# Lgals8 Galectin-8 in Mus musculus

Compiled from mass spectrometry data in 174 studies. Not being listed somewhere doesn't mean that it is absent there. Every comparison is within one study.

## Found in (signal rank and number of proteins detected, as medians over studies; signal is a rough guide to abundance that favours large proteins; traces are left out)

* blood myeloid cells: rank 850 of 6000 (1 study)
* Hepa 1-6 cells: rank 1200 of 7800 (1 study)
* primary neurons: rank 1800 of 9200 (1 study)
* liver sinusoidal endothelial cells: rank 1700 of 6500 (1 study)
* jejunum: rank 1900 of 7600 (2 studies, 1500 to 2300)
* dorsal root ganglion: rank 2400 of 8800 (2 studies, 1900 to 2800)
* C2C12 cells: rank 2200 of 7200 (1 study)
* liver endothelial cells: rank 1700 of 4100 (1 study)
* small intestine: rank 2200 of 6000 (2 studies, 180 to 4200)
* quadriceps muscle: rank 1800 of 4000 (1 study)
* bone marrow-derived macrophages: rank 2300 of 6200 (7 studies, 1800 to 3000)
* cultured microglia: rank 2500 of 7000 (1 study)
* liver-recruited macrophages: rank 2000 of 4600 (1 study)
* preosteoclasts: rank 2200 of 5600 (1 study)
* cancer-associated fibroblasts: rank 2400 of 5500 (1 study)
* ileum: rank 2000 of 3800 (2 studies, 650 to 3400)
* mast cells: rank 2700 of 6600 (1 study)
* liver: rank 2500 of 5500 (57 studies, middle half 2100 to 2900)
* peritoneal macrophages: rank 2800 of 6800 (1 study)
* hepatocytes: rank 2900 of 6600 (3 studies, 2300 to 3800)
* epididymal white adipose tissue: rank 3000 of 6700 (2 studies, 1400 to 4500)
* splenic red pulp macrophages: rank 3000 of 6400 (1 study)
* macrophages: rank 2800 of 5500 (2 studies, 2000 to 3500)
* RAW264.7 cells: rank 2500 of 4500 (2 studies, 1200 to 3900)
* thoracic aorta: rank 3400 of 7900 (1 study)
* testis: rank 3300 of 7200 (2 studies, 2600 to 3900)
* pancreatic cancer organoids: rank 2900 of 5100 (1 study)
* ML-1 cells: rank 3400 of 7000 (1 study)
* osteoclasts: rank 2400 of 3400 (1 study)
* bone marrow inflammatory monocytes: rank 3400 of 6700 (1 study)
* NIH-3T3 cells: rank 3400 of 6800 (1 study)
* IMG microglial cells: rank 3600 of 7700 (2 studies, 3000 to 4300)
* tenocytes: rank 3300 of 6200 (1 study)
* spinal cord macrophages: rank 3800 of 8400 (1 study)
* gonadal white adipocytes: rank 3600 of 7600 (1 study)
* large intestine: rank 3600 of 7300 (1 study)
* intestine: rank 3100 of 5300 (2 studies, 1200 to 4900)
* round spermatids: rank 3300 of 6100 (2 studies, 3000 to 3700)
* B16-F10 cells: rank 3700 of 7400 (1 study)
* visceral adipose tissue: rank 4100 of 8700 (1 study)
* alveolar macrophages: rank 2800 of 4000 (1 study)
* spleen: rank 4000 of 8200 (6 studies, 3200 to 4900)
* sciatic nerve: rank 3800 of 7000 (3 studies, 2700 to 4000)
* bEnd.3 cells: rank 3300 of 5300 (2 studies, 3100 to 3500)
* subcutaneous adipose tissue: rank 4200 of 8700 (1 study)
* microglia: rank 3900 of 7000 (3 studies, 3300 to 4000)
* immortalized bone marrow-derived macrophages: rank 3700 of 6300 (1 study)
* embryonic fibroblasts: rank 3900 of 6900 (11 studies, middle half 3700 to 4800)
* spinal cord: rank 4000 of 6900 (1 study)
* MEF cells: rank 3400 of 5100 (1 study)
* brown adipose tissue: rank 4300 of 7900 (1 study)
* heart left ventricle: rank 3500 of 5100 (1 study)
* kidney glomerulus: rank 4600 of 8800 (1 study)
* heart: rank 3600 of 5500 (2 studies, 2900 to 4400)
* Neuro-2a cells: rank 4200 of 7200 (2 studies, 4000 to 4400)
* subcutaneous white adipose tissue: rank 4100 of 6900 (2 studies, 3400 to 4900)
* proximal colon: rank 3800 of 5900 (1 study)
* glomeruli: rank 4900 of 9700 (1 study)
* colon: rank 4700 of 8800 (3 studies, 3800 to 5800)
* bone marrow: rank 4400 of 7600 (2 studies, 4300 to 4500)
* lung: rank 4600 of 8200 (6 studies, 2800 to 6600)
* hepatoma cells: rank 4700 of 8600 (1 study)
* glomerulus: rank 4400 of 7400 (2 studies, 3300 to 5400)
* kidney: rank 4700 of 8600 (2 studies, 4500 to 4900)
* CD8+ T cells: rank 4200 of 6800 (4 studies, 3900 to 4500)
* pancreatic islets: rank 4800 of 8500 (2 studies, 4600 to 5000)
* brain: rank 5400 of 11000 (1 study)
* podocytes: rank 4500 of 7400 (1 study)
* fibroblasts: rank 4700 of 7900 (1 study)
* adipose tissue: rank 4300 of 6500 (1 study)
* distal colon: rank 4100 of 6000 (1 study)
* B cells: rank 4200 of 6000 (1 study)
* stomach: rank 4700 of 7400 (2 studies, 4500 to 5000)
* Th2 cells: rank 4800 of 7100 (1 study)
* pancreatic cancer cells: rank 4900 of 7100 (1 study)
* colon epithelial cells: rank 5100 of 7700 (1 study)
* blood progenitor cells: rank 5300 of 8300 (1 study)
* ovary: rank 5200 of 7900 (1 study)
* thymus: rank 5300 of 8000 (1 study)
* MIN6 cells: rank 5400 of 8300 (1 study)
* BV-2 cells: rank 5300 of 8100 (1 study)

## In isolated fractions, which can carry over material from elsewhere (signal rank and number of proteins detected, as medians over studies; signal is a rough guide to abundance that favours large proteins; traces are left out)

* C2C12 cells, nucleus: rank 920 of 5800 (1 study)
* bone marrow-derived macrophages, phagosomes: rank 620 of 2100 (1 study)

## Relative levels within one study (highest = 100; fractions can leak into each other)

* blastocyst 100, morula 90, 8-cell embryo 58
* cultured microglia 100, microglia 36, BV-2 cells 12
* liver 100, kidney 47, brain 40
* small intestine 100, spleen 6, large intestine 6, bone marrow 5, down to subcutaneous white adipose tissue 4
* sciatic nerve 100, dorsal root ganglion 96, dorsal spinal cord 50, paw skin 31
* fractions of 4T1 cells: motile vesicles 100, large extracellular vesicles 26, blebbisomes 26, small extracellular vesicles 25, down to 2800 g pellet 10

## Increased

* membrane fraction of bone marrow cells from INR leukemic mice co-cultured with bone marrow endothelial cells | Compound 27 Elovl1 inhibitor (7 days) vs vehicle | 2x (n=3)
* brain of C57BL/6J mice | 4 weeks vs 1 week of age | 2.3x (n=9)
* mouse embryonic fibroblasts and early iPSC colonies during reprogramming with Yamanaka factors | CYLD-deficient vs wild-type, day 3 of reprogramming | 1.6x (n=3)
* mouse EPP2 pancreatic cancer cells with doxycycline-induced Cas9 | Ctu1 knockout vs control, both with 50 nM rapamycin | 1.5x (n=5)
* mouse EPP2 pancreatic cancer cells with doxycycline-induced Cas9 | Elp3 knockout vs control, both with 50 nM rapamycin | 1.7x (n=5)
* gastrocnemius muscle of adult male mice | muscle-specific Taz knockout vs wild type, both on high-fat diet with fish oil | 1.6x (n=4)
* mouse Hepa1-6 hepatoma cells | 6-AN/Cys@ZIF-8 (24 h) vs untreated | 1.8x (n=4)
* immortalised bone marrow-derived macrophages (iBMDM) from mice, control sgRNA | LPS (12 h) vs untreated | 2x (n=4)
* livers of 5-week-old HyD-LIR flox/flox mice | hepatocyte-specific HyD-LIR-Venus expression (Alb-Cre) vs HyD-LIR flox/flox control without Cre | 1.7x
* liver of mice | HPRT1 DsiRNA lipid nanoparticles vs no lipid nanoparticles, wild type | 1.8x (n=3)
* liver of mice | HPRT1 DsiRNA lipid nanoparticles vs no lipid nanoparticles, LDLR knockout | 2x (n=3)
* liver of adult male C57BL/6J mice | high-fat diet vs normal chow diet | 1.5x (n=2)
* liver of C57BL/6J mice | 4 weeks vs 1 week of age | 2x (n=10)
* macrophages differentiated in culture from mouse Hoxb8 progenitors with M-CSF | LPS (100 ng/ml, 24 h) vs untrained | 2.3x (n=4)
* macrophages differentiated in culture from mouse Hoxb8 progenitors with M-CSF | poly(I:C) (10 µg/ml, 24 h) vs untrained | 2.9x (n=4)
* mouse embryonic fibroblast (MEF) cells | osmotic stress (sucrose 450 mosm/L, 24 h) vs control medium, both Bpgm knockdown | 1.7x (n=5)
* oocytes isolated from mouse ovaries | postnatal day 5 vs day 2 | quantified only in P5 (n=6)
* pancreas of mice | cerulein-induced acute pancreatitis vs sham | 1.8x (n=6)
* pancreatic islets of female mice | beta-cell Vps41 knockout vs floxed control | 6.1x (n=3)
* phagosomes isolated from RAW264.7 mouse macrophages | IFN-γ activation vs resting | 2.9x (n=3)
* RAW264.7-Dox-Cas9 mouse macrophage cells with Cas9 induced by doxycycline | Psmb7 knockout vs ROSA control knockout, untreated | 1.7x (n=3)
* RAW264.7-Dox-Cas9 mouse macrophage cells with Cas9 induced by doxycycline | LPS vs untreated, in ROSA control knockout cells | 3.5x (n=3)

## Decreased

* primary B cells from mouse lymph nodes | activated vs naive | 2.4x (n=3)
* CD19+ B cells sorted from lymph nodes of adult C57BL/6 mice | LPS and IL-4 (24 h) vs naive | 1.6x (n=3)
* B cells purified from lymph nodes of adult C57BL/6 mice | anti-CD40 (40 h) vs naive | 2x (n=3)
* B cells purified from lymph nodes of adult C57BL/6 mice | anti-CD40 + IL-4 (40 h) vs naive | 2.6x (n=3)
* B cells purified from lymph nodes of adult C57BL/6 mice | anti-IgM (40 h) vs naive | 4.7x (n=3)
* B cells purified from lymph nodes of adult C57BL/6 mice | anti-IgM + anti-CD40 + IL-4 (40 h) vs naive | 6x (n=3)
* B cells purified from lymph nodes of adult C57BL/6 mice | anti-IgM + IL-4 (40 h) vs naive | 4.6x (n=3)
* bone marrow-derived macrophages differentiated in vitro with M-CSF from C57BL/6J mice | LPS plus dexamethasone vs LPS alone (24 h) | 1.9x (n=4)
* CD8+ T cells from wild-type mice | CD3/CD28 stimulation for 48 h vs not stimulated, Foxk1 knockout | 2.6x (n=4)
* decellularized extracellular matrix of colon from mice | DSS colitis day 80 vs healthy | 2.6x (n=5)
* mouse embryonic fibroblasts and early iPSC colonies during reprogramming with Yamanaka factors | day 3 vs day 0 of reprogramming, CYLD-deficient | 1.5x (n=3)
* mouse embryonic fibroblasts with non-phosphorylatable eIF2α (S51A, A/A) | 200 nM halofuginone (5 h) vs untreated, in eIF2α A/A cells | 1.3x (n=2)
* mitochondria isolated from liver of adult C3H/HeJ mice | DEN-induced tumor vs saline-treated liver | 3.7x (n=8)
* mitochondria isolated from liver of adult C3H/HeJ mice | DEN-induced tumor vs nontumor tissue of DEN-treated mice | 1.7x (n=9)
* liver of mice | liver-specific Lonp1 knockout vs wild type | 2.8x (n=3)
* allograft tumors of mouse melanoma cells grown in C57BL/6 mice | Ndufs4 knockout vs non-targeting control | 1.8x (n=4)
* CD11b-positive microglia isolated from cerebrum of mice | APP NL-G-F knock-in vs wild type, 12 months old | 1.7x (n=3)
* splenic B cells from adult C57BL/6J mice | cholesterol-free vs normal medium, both LPS + IL-4 | 1.8x (n=4)
* testes of adult mice | Mov10l1 conditional knockout vs littermate control | 3.1x (n=5)

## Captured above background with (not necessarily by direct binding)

* anti-HA lysosome immunoprecipitates from mouse Neuro-2a neuroblastoma cells | TMEM192-3xHA anti-HA LysoIP vs untagged background, cells without human APOE | 40x (n=3)

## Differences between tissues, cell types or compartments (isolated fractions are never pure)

* extracellular vesicles from mouse 4T1 breast cancer cells | MoVes vs small EVs | 4.3x higher (n=3)
* extracellular vesicles from mouse 4T1 breast cancer cells | MoVes vs large EVs | 3.3x higher (n=3)
* Mus musculus | dorsal spinal cord vs dorsal root ganglia | 1.9x lower (n=6)
* Mus musculus nuclear extract | kidney vs liver, ZT4 | 5.3x lower (n=3)
* Mus musculus nuclear extract | kidney vs liver, ZT7 | 16x lower (n=3)
* Mus musculus nuclear extract | kidney vs liver, ZT10 | 5x lower (n=3)
* Mus musculus | liver vs brain | 4x higher (n=2)
* Mus musculus | liver vs brain | 2.5x higher (n=2)
* Mus musculus nuclear extract | lung vs liver, ZT7 | 3.8x lower (n=3)